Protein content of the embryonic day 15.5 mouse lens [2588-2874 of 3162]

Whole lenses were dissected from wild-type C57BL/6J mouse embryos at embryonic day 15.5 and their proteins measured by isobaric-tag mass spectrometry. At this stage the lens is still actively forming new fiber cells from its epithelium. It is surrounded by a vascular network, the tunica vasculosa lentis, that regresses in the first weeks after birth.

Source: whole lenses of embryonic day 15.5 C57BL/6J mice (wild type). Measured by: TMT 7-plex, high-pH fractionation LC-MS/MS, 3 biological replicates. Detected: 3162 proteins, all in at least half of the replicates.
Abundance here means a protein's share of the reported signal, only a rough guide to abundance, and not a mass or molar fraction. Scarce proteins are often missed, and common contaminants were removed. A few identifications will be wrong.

Gene	Protein id	Amount (ppm)
Mcam	Q8R2Y2	4.8
Washc1	Q8VDD8	4.8
Dicer1/Dop1b/Fyco1/…	Q8R418	4.7
Lmnb2	P21619	4.7
Pitx3	O35160	4.7
Tab1	Q8CF89	4.7
Hpf1	Q8CFE2	4.7
Hat1	Q8BY71	4.7
Pym1	Q8CHP5	4.7
Ssrp1	Q08943	4.7
Rpap1	Q80TE0	4.7
Otulin	Q3UCV8	4.7
Ngef	Q8CHT1	4.7
Plcb1	Q9Z1B3	4.7
Mccc2	Q3ULD5	4.7
Ptprf	A2A8L5	4.6
Apoo	Q9DCZ4	4.6
Gys1	Q9Z1E4	4.6
Bid	P70444	4.6
Emc1	Q8C7X2	4.6
Cryzl1	Q921W4	4.6
Rbm22	Q8BHS3	4.6
Cnrip1	Q5M8N0	4.6
Cnot3	Q8K0V4	4.6
Sqstm1	Q64337	4.6
Braf	P28028	4.5
Gltp	Q9JL62	4.5
Pqbp1	Q91VJ5	4.5
Wdr6	Q99ME2	4.5
Spta1	P08032	4.5
Nadk2	Q8C5H8	4.5
Hemk2	Q6SKR2	4.5
Prxl2b	Q9DB60	4.5
Gpd2	Q64521	4.5
Tceal5	Q8CCT4	4.5
Acot2	Q9QYR9	4.4
Plbd2	Q3TCN2	4.4
Rab4b	Q91ZR1	4.4
Clic5	Q8BXK9	4.4
Kct2	Q8K201	4.4
Wdr12	Q9JJA4	4.4
Mrpl3	Q99N95	4.4
Eci2	Q9WUR2	4.4
Exosc9	Q9JHI7	4.4
Atg7	Q9D906	4.4
Samhd1	Q60710	4.4
Med4	Q9CQA5	4.4
Cog2	Q921L5	4.3
Synrg	Q5SV85	4.3
Ndufab1	Q9CR21	4.3
Ndufb10	Q9DCS9	4.3
Vps35l	Q8BWQ6	4.3
Stk24	Q99KH8	4.3
Serpina6	Q06770	4.3
Cplx2	P84086	4.3
Zw10	O54692	4.3
Ate1	Q9Z2A5	4.3
Fundc2	Q9D6K8	4.3
Snw1	Q9CSN1	4.3
Prmt7	Q922X9	4.3
Tom1l1	Q923U0	4.3
Slc20a2	Q80UP8	4.3
Nme4	Q9WV84	4.3
Ift25	Q9D6H2	4.2
Zng1	Q8VEH6	4.2
Nudt22	Q9DD16	4.2
Reep1	Q8BGH4	4.2
Grb10	Q60760	4.2
Tmem87a	Q8BXN9	4.2
Telo2	Q9DC40	4.2
Rap1a	P62835	4.2
Tax1bp1	Q3UKC1	4.2
Heatr5b	Q8C547	4.2
Nnt	Q61941	4.2
Gpx7	Q99LJ6	4.1
Sh3pxd2b	A2AAY5	4.1
Ddx20	Q9JJY4	4.1
Stau1	Q9Z108	4.1
Slc35b2	Q91ZN5	4.1
Kif3b	Q61771	4.1
Smad4	P97471	4.1
Rabac1	Q9Z0S9	4.1
Cops7b	Q8BV13	4.1
Polr1c	P52432	4
Antkmt	Q501J2	4
Prkaa2	Q8BRK8	4
Cd2bp2	Q9CWK3	4
Vps18	Q8R307	4
Isoc2a	P85094	4
Ergic3	Q9CQE7	4
Pex39	Q9D727	4
Fsd1	Q7TPM6	4
Ciao1	Q99KN2	4
Dhx30	Q99PU8	4
Vti1a	O89116	4
Ephx2	P34914	4
Pus7	Q91VU7	4
Gga2	Q6P5E6	4
Galk2	Q68FH4	4
Kctd5	Q8VC57	3.9
Raver1	Q9CW46	3.9
Ints9	Q8K114	3.9
Vps50	Q8CI71	3.9
Iws1	Q8C1D8	3.9
Srp19	Q9D7A6	3.9
Iqsec1	Q8R0S2	3.9
Ankle2	Q6P1H6	3.9
Prkag1	O54950	3.9
Gapvd1	Q6PAR5	3.9
Trip13	Q3UA06	3.9
Scrn3	Q3TMH2	3.9
Ece1	Q4PZA2	3.9
Coq7	P97478	3.9
Scyl1	Q9EQC5	3.8
Limch1	Q3UH68	3.8
Epb41l1	Q9Z2H5	3.8
Cbr4	Q91VT4	3.8
Ptrhd1	D3Z4S3	3.8
Ctbs	Q8R242	3.8
Brcc3	P46737	3.8
Esyt1	Q3U7R1	3.8
Asap1	Q9QWY8	3.8
Tp53rkb	Q99PW4	3.8
Arhgef12	Q8R4H2	3.8
Trit1	Q80UN9	3.8
Mab21l1	O70299	3.7
Tor1aip2	Q8BYU6	3.7
Niban2	Q8R1F1	3.7
Abcd3	P55096	3.7
Tomm22	Q9CPQ3	3.7
Tsr1	Q5SWD9	3.7
Polr2j	O08740	3.7
Jagn1	Q5XKN4	3.7
Apoh	Q01339	3.7
Nfs1	Q9Z1J3	3.7
Ghitm	Q91VC9	3.7
Trim32	Q8CH72	3.7
Eef1akmt1	Q9CY45	3.7
Tmem223	Q9CQE2	3.7
Gm2a	Q60648	3.7
Ppp4r2	Q0VGB7	3.6
Snap23	O09044	3.6
Mettl1	Q9Z120	3.6
Mad2l1	Q9Z1B5	3.6
Rpa3	Q9CQ71	3.6
Enoph1	Q8BGB7	3.6
Arhgef2	Q60875	3.6
Cks1b	P61025	3.6
Anapc1	P53995	3.6
Pogz	Q8BZH4	3.6
Sin3a	Q60520	3.6
Dohh	Q99LN9	3.6
Cmtr1	Q9DBC3	3.6
Pgpep1	Q9ESW8	3.6
Ppie	Q9QZH3	3.6
Rrp1	P56183	3.5
Camk1d	Q8BW96	3.5
Gphn	Q8BUV3	3.5
Rbm4	Q8C7Q4	3.5
Sumf1	Q8R0F3	3.5
Wdr48	Q8BH57	3.5
Map7d1	A2AJI0	3.5
Fkbp15	Q6P9Q6	3.5
Mcat	Q8R3F5	3.5
Ctsf	Q9R013	3.5
Dnph1	Q80VJ3	3.5
Smchd1	Q6P5D8	3.5
Dnajc10	Q9DC23	3.5
Pigt	Q8BXQ2	3.5
Nup188	Q6ZQH8	3.5
Sdf2	Q9DCT5	3.5
Mfn1	Q811U4	3.5
Brd4/Brd2/Brd3	Q9ESU6	3.5
Cyb5r1	Q9DB73	3.4
Q8C3W1	Q8C3W1	3.4
Ralgapb	Q8BQZ4	3.4
Elac2	Q80Y81	3.4
Exoc5	Q3TPX4	3.4
Dhdh	Q9DBB8	3.4
Inf2	Q0GNC1	3.4
Stn1	Q8K2X3	3.4
Rras2	P62071	3.4
Znf622	Q91VY9	3.4
Bloc1s2	Q9CWG9	3.4
Nop2	Q922K7	3.4
Ube2j1	Q9JJZ4	3.4
Rela	Q04207	3.4
Chchd4	Q8VEA4	3.3
Ephx1	Q9D379	3.3
Yipf5	Q9EQQ2	3.3
Chm	Q9QXG2	3.3
Ctsc	P97821	3.3
Elp5	Q99L85	3.3
Mapk8	Q91Y86	3.3
Nup35	Q8R4R6	3.3
Ncdn	Q9Z0E0	3.3
Pitpnc1	Q8K4R4	3.2
Prune1	Q8BIW1	3.2
Coq9	Q8K1Z0	3.2
Pkn1	P70268	3.2
Pacs1	Q8K212	3.2
Rmdn1	Q9DCV4	3.2
Rnf14	Q9JI90	3.2
Mrps35	Q8BJZ4	3.2
Mcts2/Mcts1	Q9CQ21	3.2
Gstk1	Q9DCM2	3.2
Acad11	Q80XL6	3.2
Ctc1	Q5SUQ9	3.2
Rab3gap1	Q80UJ7	3.2
Dnaaf5	B9EJR8	3.2
Exoc8	Q6PGF7	3.2
Atp2b1	G5E829	3.1
Ndufs4	Q9CXZ1	3.1
Mrpl39	Q9JKF7	3.1
Mmut	P16332	3.1
Pnpt1	Q8K1R3	3.1
Rars2	Q3U186	3.1
Faim	Q9WUD8	3.1
Cpsf2	O35218	3.1
Phax	Q9JJT9	3.1
Cog4	Q8R1U1	3.1
Pi4k2a	Q2TBE6	3.1
Vps33b	P59016	3.1
Papss1	Q60967	3
Tra2a	Q6PFR5	3
Rnf20	Q5DTM8	3
Lemd2	Q6DVA0	3
Samm50	Q8BGH2	3
Exoc1	Q8R3S6	3
Tbc1d23	Q8K0F1	3
Gmppa	Q922H4	3
Cdipt	Q8VDP6	3
Mrps27	Q8BK72	3
Wbp11	Q923D5	3
Ubxn7	Q6P5G6	3
Dvl3	Q61062	3
Ahsa2	Q8N9S3	3
Cemip2	Q5FWI3	3
Ikbkg	O88522	3
Mapk14	P47811	2.9
Tst	P52196	2.9
Txn2	P97493	2.9
Mpc2	Q9D023	2.9
Oplah	Q8K010	2.9
Cdkn1b	P46414	2.9
Yars2	Q8BYL4	2.9
Exosc10	P56960	2.9
Mrps34	Q9JIK9	2.9
Nup88	Q8CEC0	2.9
Galnt7	Q80VA0	2.9
Ints1	Q6P4S8	2.8
Heatr3	Q8BQM4	2.8
Sesn3	Q9CYP7	2.8
Pdpk1	Q9Z2A0	2.8
Ccdc6	D3YZP9	2.8
Bcar3	Q9QZK2	2.8
Gng12	Q9DAS9	2.8
Anxa11	P97384	2.8
Emc2	Q9CRD2	2.8
Tbc1d9b	Q5SVR0	2.7
Rp2	Q9EPK2	2.7
Dap3	Q9ER88	2.7
Lman2l	P59481	2.7
Kcmf1	Q80UY2	2.7
Gsr	P47791	2.7
Ccdc97	Q9DBT3	2.7
Wdr43	Q6ZQL4	2.7
Pggt1b	Q8BUY9	2.7
Mettl13	Q91YR5	2.7
Sqor	Q9R112	2.7
Ctnnal1	O88327	2.7
Bcr/Abr	Q6PAJ1	2.7
Atg12	Q9CQY1	2.7
Ndufb4	Q9CQC7	2.7
Pip4k2b	Q80XI4	2.7
Tmem43	Q9DBS1	2.7
Chmp7	Q8R1T1	2.7
Cds2	Q99L43	2.7
Ppp2r5a	Q6PD03	2.7
Lactb2	Q99KR3	2.7
Rfk	Q8CFV9	2.7
Slc25a24	Q8BMD8	2.6
Tmod2	Q9JKK7	2.6
Mcl1	P97287	2.6
Kif1c	O35071	2.6
Irf2bpl	Q8K3X4	2.6
Wdsub1/Kdm5c/Nup98	Q9D0I6	2.6